== Schizosaccharomyces pombe Elongation factor Tu, mitochondrial (tuf1) ==

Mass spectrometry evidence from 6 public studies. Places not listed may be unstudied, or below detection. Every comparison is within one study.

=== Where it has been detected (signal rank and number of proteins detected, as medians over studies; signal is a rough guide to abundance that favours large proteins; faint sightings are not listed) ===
cultured cells — #480 of 1800 (4 studies, 360 to 610)

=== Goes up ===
Schizosaccharomyces pombe whole-cell lysates; phosphate-free medium for 12 h vs before starvation: 1.3-fold
Schizosaccharomyces pombe whole-cell lysates; phosphate-free medium for 24 h vs before starvation: 1.5-fold

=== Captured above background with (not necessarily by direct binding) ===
anti-GFP pull-downs from Schizosaccharomyces pombe cells; Epe1ΔN150-GFP pull-down vs untagged control: 2.2-fold (n=3)